# SUN1 (SUN domain-containing protein 1) in Arabidopsis thaliana

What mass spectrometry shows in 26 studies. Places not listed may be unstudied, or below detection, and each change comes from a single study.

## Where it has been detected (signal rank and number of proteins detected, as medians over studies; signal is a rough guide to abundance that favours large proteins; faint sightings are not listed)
* seed — rank 2600 of 7800 (1 study)
* mature pollen — rank 1900 of 3700 (1 study)
* whole plant — rank 2800 of 7300 (2 studies, 2000 to 3600)
* leaf — rank 2400 of 4300 (1 study)
* seedling — rank 2700 of 5000 (5 studies, 1300 to 3000)
* root — rank 3400 of 7100 (4 studies, 1700 to 4500)
* leaf epidermis (Arabidopsis thaliana with Fusarium graminearum) — rank 2400 of 3600 (1 study)
* cell suspension culture — rank 3000 of 4800 (1 study)

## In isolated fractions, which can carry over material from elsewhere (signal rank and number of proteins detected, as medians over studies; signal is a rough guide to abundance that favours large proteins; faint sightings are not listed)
* leaf nuclei, nuclear extract — rank 46 of 1600 (1 study)
* inflorescence, nuclei-enriched extract — rank 450 of 3200 (1 study)
* chloroplasts — rank 690 of 3700 (1 study)
* root, plasma membrane — rank 1200 of 4800 (1 study)

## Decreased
* Cvi-0 vs Col-0, imbibed seeds, polysomal fraction, in seeds of Arabidopsis thaliana accession Cvi-0 vs seeds of Arabidopsis thaliana accession Col-0: 2.6× (n=3)
* 24 h white light vs 0 h (etiolated), in whole seedlings of Arabidopsis thaliana Col-0 grown 3 days in the dark: 1.7× (n=3)
* 48 h white light vs 0 h (etiolated), in whole seedlings of Arabidopsis thaliana Col-0 grown 3 days in the dark: 2× (n=3)
* 72 h white light vs 0 h (etiolated), in whole seedlings of Arabidopsis thaliana Col-0 grown 3 days in the dark: 2.1× (n=3)
* 96 h white light vs 0 h (etiolated), in whole seedlings of Arabidopsis thaliana Col-0 grown 3 days in the dark: 2.2× (n=3)
* var1-1 mutant vs wild type, under cold stress at 12 °C, in whole Arabidopsis thaliana plants: quantified only in WT cold (n=3)

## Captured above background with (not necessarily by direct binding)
* CASP1-TurboID vs plasma membrane TurboID (SYP122), in streptavidin pull-downs from roots of Arabidopsis thaliana seedlings fed biotin: quantified only in CASP1-TurboID (n=3)
* GBPL3-TurboID-3HA pull-down vs wild-type control pull-down, in streptavidin pull-downs from biotin-treated 7-day-old Arabidopsis thaliana seedlings: quantified only in GBPL3 bait (n=2)
* PNET1-TurboID pull-down vs wild type, in streptavidin pull-downs of biotinylated proteins from 4-day-old Arabidopsis thaliana seedlings: quantified only in PNET1-TurboID (n=2)
* CRWN1-TurboID pull-down vs wild-type control, in streptavidin pull-downs from one-week-old Arabidopsis thaliana seedlings: quantified only in CRWN1 bait (n=3)